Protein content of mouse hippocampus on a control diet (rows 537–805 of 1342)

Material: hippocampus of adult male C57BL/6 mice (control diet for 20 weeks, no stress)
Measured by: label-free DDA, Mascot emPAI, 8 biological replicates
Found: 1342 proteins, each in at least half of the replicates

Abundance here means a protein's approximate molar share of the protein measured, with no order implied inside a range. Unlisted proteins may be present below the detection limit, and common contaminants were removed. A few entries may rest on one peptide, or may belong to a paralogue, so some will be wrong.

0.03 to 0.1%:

| symbol | protein name |
| --- | --- |
| Abi1 | Abl interactor 1 |
| Acat2 | Acetyl-CoA acetyltransferase, cytosolic |
| Acly | ATP-citrate synthase |
| Acot13 | Acyl-coenzyme A thioesterase 13 |
| Actn1 | Alpha-actinin-1 |
| Acyp1 | Acylphosphatase-1 |
| Acyp2 | Acylphosphatase-2 |
| Add2 | Beta-adducin |
| Ahcy | Adenosylhomocysteinase |
| Ahsa1 | Activator of 90 kDa heat shock protein ATPase homolog 1 |
| Ak3 | GTP:AMP phosphotransferase AK3, mitochondrial |
| Akr1b1 | Aldo-keto reductase family 1 member B1 |
| Aldh6a1 | Methylmalonate-semialdehyde/malonate-semialdehyde dehydrogenase [acylating], mitochondrial |
| Aldh7a1 | Alpha-aminoadipic semialdehyde dehydrogenase |
| Anp32a | Acidic leucine-rich nuclear phosphoprotein 32 family member A |
| Ap1b1 | AP-1 complex subunit beta-1 |
| Ap2m1 | AP-2 complex subunit mu |
| Arhgap1 | Rho GTPase-activating protein 1 |
| Arl3 | ADP-ribosylation factor-like protein 3 |
| Arl6ip5 | PRA1 family protein 3 |
| Atox1 | Copper transport protein ATOX1 |
| Atp2b4 | Plasma membrane calcium-transporting ATPase 4 |
| Atp5mg | ATP synthase F(0) complex subunit g, mitochondrial |
| Atp6v0a1 | V-type proton ATPase 116 kDa subunit a 1 |
| Auh | Methylglutaconyl-CoA hydratase, mitochondrial |
| Bcan | Brevican core protein |
| Bcat1 | Branched-chain-amino-acid aminotransferase, cytosolic |
| Bphl | Serine hydrolase BPHL |
| Cacng8 | Voltage-dependent calcium channel gamma-8 subunit |
| Cadm1 | Cell adhesion molecule 1 |
| Cadm3 | Cell adhesion molecule 3 |
| Calb2 | Calretinin |
| Camk2d | Calcium/calmodulin-dependent protein kinase type II subunit delta |
| Cand1 | Cullin-associated NEDD8-dissociated protein 1 |
| Cbx3 | Chromobox protein homolog 3 |
| Cd200 | OX-2 membrane glycoprotein |
| Cdc37 | Hsp90 co-chaperone Cdc37 |
| Cds2 | Phosphatidate cytidylyltransferase 2 |
| Clu | Clusterin |
| Cops2 | COP9 signalosome complex subunit 2 |
| Cops5 | COP9 signalosome complex subunit 5 |
| Cops6 | COP9 signalosome complex subunit 6 |
| Coro1c | Coronin-1C |
| Ctsb | Cathepsin B |
| Ctsd | Cathepsin D |
| Cyfip2 | Cytoplasmic FMR1-interacting protein 2 |
| Dap | Death-associated protein 1 |
| Dlst | Dihydrolipoyllysine-residue succinyltransferase component of 2-oxoglutarate dehydrogenase complex, mitochondrial |
| Dync1h1 | Cytoplasmic dynein 1 heavy chain 1 |
| Dync1li1 | Cytoplasmic dynein 1 light intermediate chain 1 |
| Eef1b | Elongation factor 1-beta |
| Eif4b | Eukaryotic translation initiation factor 4B |
| Epb41l2 | Band 4.1-like protein 2 |
| Epn1 | Epsin-1 |
| Ermn | Ermin |
| Gabarapl2 | Gamma-aminobutyric acid receptor-associated protein-like 2 |
| Gad1 | Glutamate decarboxylase 1 |
| Gad2 | Glutamate decarboxylase 2 |
| Glrx | Glutaredoxin-1 |
| Gnb2 | Guanine nucleotide-binding protein G(I)/G(S)/G(T) subunit beta-2 |
| Gnb3 | Guanine nucleotide-binding protein G(I)/G(S)/G(T) subunit beta-3 |
| Gpm6b | Neuronal membrane glycoprotein M6-b |
| Grb2 | Growth factor receptor-bound protein 2 |
| H4c1 | Histone H4 |
| Hint2 | Adenosine 5'-monophosphoramidase HINT2 |
| Hmgb1 | High mobility group protein B1 |
| Hnrnpa3 | Heterogeneous nuclear ribonucleoprotein A3 |
| Hnrnpd | Heterogeneous nuclear ribonucleoprotein D0 |
| Hnrnph2 | Heterogeneous nuclear ribonucleoprotein H2 |
| Hras | GTPase HRas |
| Hsp90b1 | Endoplasmin |
| Hspa1a | Heat shock 70 kDa protein 1A |
| Icam5 | Intercellular adhesion molecule 5 |
| Kcnab2 | Voltage-gated potassium channel subunit beta-2 |
| Kpnb1 | Importin subunit beta-1 |
| Lancl1 | Glutathione S-transferase LANCL1 |
| Lancl2 | LanC-like protein 2 |
| Ly6h | Lymphocyte antigen 6H |
| Map1b | Microtubule-associated protein 1B |
| Mapre2 | Microtubule-associated protein RP/EB family member 2 |
| Marcksl1 | MARCKS-related protein |
| Mgll | Monoglyceride lipase |
| Micos10 | MICOS complex subunit Mic10 |
| Mlf2 | Myeloid leukemia factor 2 |
| Mrpl12 | Large ribosomal subunit protein bL12m |
| Mrps36 | 28S ribosomal protein S36, mitochondrial |
| mt-Nd3 | NADH-ubiquinone oxidoreductase chain 3 |
| Ndrg1 | Protein NDRG1 |
| Ndufa13 | NADH dehydrogenase [ubiquinone] 1 alpha subcomplex subunit 13 |
| Ndufa2 | NADH dehydrogenase [ubiquinone] 1 alpha subcomplex subunit 2 |
| Ndufb10 | NADH dehydrogenase [ubiquinone] 1 beta subcomplex subunit 10 |
| Ndufb5 | NADH dehydrogenase [ubiquinone] 1 beta subcomplex subunit 5, mitochondrial |
| Ndufb6 | NADH dehydrogenase [ubiquinone] 1 beta subcomplex subunit 6 |
| Ndufs5 | NADH dehydrogenase [ubiquinone] iron-sulfur protein 5 |
| Ndufs7 | NADH dehydrogenase [ubiquinone] iron-sulfur protein 7, mitochondrial |
| Nipsnap1 | Protein NipSnap homolog 1 |
| Nt5c | 5'(3')-deoxyribonucleotidase, cytosolic type |
| Pafah1b2 | Platelet-activating factor acetylhydrolase IB subunit alpha2 |
| Pak1 | Serine/threonine-protein kinase PAK 1 |
| Pcbp2 | Poly(rC)-binding protein 2 |
| Pde1a | Dual specificity calcium/calmodulin-dependent 3',5'-cyclic nucleotide phosphodiesterase 1A |
| Pdhx | Pyruvate dehydrogenase protein X component, mitochondrial |
| Pgm2l1 | Glucose 1,6-bisphosphate synthase |
| Pgp | Glycerol-3-phosphate phosphatase |
| Phb2 | Prohibitin-2 |
| Phgdh | D-3-phosphoglycerate dehydrogenase |
| Phpt1 | 14 kDa phosphohistidine phosphatase |
| Plcb1 | 1-phosphatidylinositol 4,5-bisphosphate phosphodiesterase beta-1 |
| Pnp | Purine nucleoside phosphorylase |
| Ppid | Peptidyl-prolyl cis-trans isomerase D |
| Ppme1 | Protein phosphatase methylesterase 1 |
| Ppp1r1a | Protein phosphatase 1 regulatory subunit 1A |
| Ppp1r2 | Protein phosphatase inhibitor 2 |
| Ppp2r2a | Serine/threonine-protein phosphatase 2A 55 kDa regulatory subunit B alpha isoform |
| Prkaca | cAMP-dependent protein kinase catalytic subunit alpha |
| Prkar2a | cAMP-dependent protein kinase type II-alpha regulatory subunit |
| Prkca | Protein kinase C alpha type |
| Psma5 | Proteasome subunit alpha type-5 |
| Psma6 | Proteasome subunit alpha type-6 |
| Psma7 | Proteasome subunit alpha type-7 |
| Psmb1 | Proteasome subunit beta type-1 |
| Psmb2 | Proteasome subunit beta type-2 |
| Psmb3 | Proteasome subunit beta type-3 |
| Psmb4 | Proteasome subunit beta type-4 |
| Psmb5 | Proteasome subunit beta type-5 |
| Psmc3 | 26S proteasome regulatory subunit 6A |
| Purb | Transcriptional regulator protein Pur-beta |
| Rab4b | Ras-related protein Rab-4B |
| Rack1 | Small ribosomal subunit protein RACK1 |
| Rph3a | Rabphilin-3A |
| Rpl13 | Large ribosomal subunit protein eL13 |
| Rpl17 | Large ribosomal subunit protein uL22 |
| Rpl27a | Large ribosomal subunit protein uL15 |
| Rpl28 | Large ribosomal subunit protein eL28 |
| Rpl35a | Large ribosomal subunit protein eL33 |
| Rpl6 | Large ribosomal subunit protein eL6 |
| Rps10 | Small ribosomal subunit protein eS10 |
| Rufy3 | Protein RUFY3 |
| S100a1 | Protein S100-A1 |
| S100b | Protein S100-B |
| Scn2b | Sodium channel regulatory subunit beta-2 |
| Sec14l2 | SEC14-like protein 2 |
| Sfxn1 | Sideroflexin-1 |
| Sgta | Small glutamine-rich tetratricopeptide repeat-containing protein alpha |
| Sirpa | Tyrosine-protein phosphatase non-receptor type substrate 1 |
| Slc25a11 | Mitochondrial 2-oxoglutarate/malate carrier protein |
| Slc2a3 | Solute carrier family 2, facilitated glucose transporter member 3 |
| Slc8a2 | Sodium/calcium exchanger 2 |
| Spr | Sepiapterin reductase |
| St13 | Hsc70-interacting protein |
| Sv2b | Synaptic vesicle glycoprotein 2B |
| Syngr1 | Synaptogyrin-1 |
| Tcp1 | T-complex protein 1 subunit alpha |
| Timm8a2 | Putative mitochondrial import inner membrane translocase subunit Tim8 A-B |
| Timm9 | Mitochondrial import inner membrane translocase subunit Tim9 |
| Tmod2 | Tropomodulin-2 |
| Tomm22 | Mitochondrial import receptor subunit TOM22 homolog |
| Tpd52 | Tumor protein D52 |
| Trappc3 | Trafficking protein particle complex subunit 3 |
| Tspan2 | Tetraspanin-2 |
| Ube2v1 | Ubiquitin-conjugating enzyme E2 variant 1 |
| Vamp1 | Vesicle-associated membrane protein 1 |
| Vapa | Vesicle-associated membrane protein-associated protein A |
| Vbp1 | Prefoldin subunit 3 |
| Vps35 | Vacuolar protein sorting-associated protein 35 |
| Wasf1 | Actin-binding protein WASF1 |

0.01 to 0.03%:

| symbol | protein name |
| --- | --- |
| Aars1 | Alanine--tRNA ligase, cytoplasmic |
| Acaa2 | 3-ketoacyl-CoA thiolase, mitochondrial |
| Acadl | Long-chain specific acyl-CoA dehydrogenase, mitochondrial |
| Actr3b | Actin-related protein 3B |
| Agk | Acylglycerol kinase, mitochondrial |
| Aldh1l1 | Cytosolic 10-formyltetrahydrofolate dehydrogenase |
| Apoa2 | Apolipoprotein A-II |
| Atcay | Caytaxin |
| Atl1 | Atlastin-1 |
| Capns1 | Calpain small subunit 1 |
| Chchd3 | MICOS complex subunit Mic19 |
| Chmp4b | Charged multivesicular body protein 4b |
| Cldn11 | Claudin-11 |
| Cops8 | COP9 signalosome complex subunit 8 |
| Cox6b1 | Cytochrome c oxidase subunit 6B1 |
| Cpe | Carboxypeptidase E |
| Crip2 | Cysteine-rich protein 2 |
| Cyb5r3 | NADH-cytochrome b5 reductase 3 |
| Dnajc6 | Auxilin |
| Dnm3 | Dynamin-3 |
| Dtd1 | D-aminoacyl-tRNA deacylase 1 |
| Dusp3 | Dual specificity protein phosphatase 3 |
| Eci1 | Enoyl-CoA delta isomerase 1, mitochondrial |
| Eif4a1 | Eukaryotic initiation factor 4A-I |
| Eloc | Elongin-C |
| Enoph1 | Enolase-phosphatase E1 |
| Fam136a | Protein FAM136A |
| Fasn | Fatty acid synthase |
| Flot1 | Flotillin-1 |
| Fxyd7 | FXYD domain-containing ion transport regulator 7 |
| Gdap1 | Ganglioside-induced differentiation-associated protein 1 |
| Gdap1l1 | Ganglioside-induced differentiation-associated protein 1-like 1 |
| Gnaz | Guanine nucleotide-binding protein G(z) subunit alpha |
| Gria1 | Glutamate receptor 1 |
| Hadh | Hydroxyacyl-coenzyme A dehydrogenase, mitochondrial |
| Hadha | Trifunctional enzyme subunit alpha, mitochondrial |
| Hadhb | Trifunctional enzyme subunit beta, mitochondrial |
| Hibadh | 3-hydroxyisobutyrate dehydrogenase, mitochondrial |
| Hibch | 3-hydroxyisobutyryl-CoA hydrolase, mitochondrial |
| Hnrnpk | Heterogeneous nuclear ribonucleoprotein K |
| Isoc2a | Isochorismatase domain-containing protein 2A |
| Lap3 | Cytosol aminopeptidase |
| Lgi1 | Leucine-rich glioma-inactivated protein 1 |
| Lsamp | Limbic system-associated membrane protein |
| Lta4h | Leukotriene A-4 hydrolase |
| Lxn | Latexin |
| M6pr | Cation-dependent mannose-6-phosphate receptor |
| Mag | Myelin-associated glycoprotein |
| Map6 | Microtubule-associated protein 6 |
| Mapre1 | Microtubule-associated protein RP/EB family member 1 |
| Mcu | Calcium uniporter protein, mitochondrial |
| Me3 | NADP-dependent malic enzyme, mitochondrial |
| Mpc2 | Mitochondrial pyruvate carrier 2 |
| Mpp2 | MAGUK p55 subfamily member 2 |
| Nap1l1 | Nucleosome assembly protein 1-like 1 |
| Naxd | ATP-dependent (S)-NAD(P)H-hydrate dehydratase |
| Nckap1 | Nck-associated protein 1 |
| Ndufb9 | NADH dehydrogenase [ubiquinone] 1 beta subcomplex subunit 9 |
| Nefm | Neurofilament medium polypeptide |
| Nfasc | Neurofascin |
| Npm1 | Nucleophosmin |
| Nudt2 | Bis(5'-nucleosyl)-tetraphosphatase [asymmetrical] |
| Oat | Ornithine aminotransferase, mitochondrial |
| Pccb | Propionyl-CoA carboxylase beta chain, mitochondrial |
| Pcnp | PEST proteolytic signal-containing nuclear protein |
| Pdia6 | Protein disulfide-isomerase A6 |
| Pgls | 6-phosphogluconolactonase |
| Pip5k1c | Phosphatidylinositol 4-phosphate 5-kinase type-1 gamma |
| Pkia | cAMP-dependent protein kinase inhibitor alpha |
| Ppp1ca | Serine/threonine-protein phosphatase PP1-alpha catalytic subunit |
| Ppp1r1b | Protein phosphatase 1 regulatory subunit 1B |
| Psap | Prosaposin |
| Psat1 | Phosphoserine aminotransferase |
| Psmb6 | Proteasome subunit beta type-6 |
| Psmc2 | 26S proteasome regulatory subunit 7 |
| Pygm | Glycogen phosphorylase, muscle form |
| Rheb | GTP-binding protein Rheb |
| Rogdi | Protein rogdi homolog |
| Rpl10a | Large ribosomal subunit protein uL1 |
| Rpl22 | Large ribosomal subunit protein eL22 |
| Rpl24 | Large ribosomal subunit protein eL24 |
| Rpl5 | Large ribosomal subunit protein uL18 |
| Rps15 | Small ribosomal subunit protein uS19 |
| Rps15a | Small ribosomal subunit protein uS8 |
| Rps21 | Small ribosomal subunit protein eS21 |
| Rps3a | Small ribosomal subunit protein eS1 |
| Sars1 | Serine--tRNA ligase, cytoplasmic |
| Set | Protein SET |
| Setd7 | Histone-lysine N-methyltransferase SETD7 |
| Sh3gl1 | Endophilin-A2 |
| Sh3glb2 | Endophilin-B2 |
| Slirp | SRA stem-loop-interacting RNA-binding protein, mitochondrial |
| Smap1 | Stromal membrane-associated protein 1 |
| Snap47 | Synaptosomal-associated protein 47 |
| Syngr3 | Synaptogyrin-3 |
| Tmem65 | Transmembrane protein 65 |
| Tom1l2 | TOM1-like protein 2 |
| Tst | Thiosulfate sulfurtransferase |
| Twf2 | Twinfilin-2 |
| Ube2d2 | Ubiquitin-conjugating enzyme E2 D2 |
| Ugp2 | UTP--glucose-1-phosphate uridylyltransferase |
| Vps26b | Vacuolar protein sorting-associated protein 26B |
| Ykt6 | Synaptobrevin homolog YKT6 |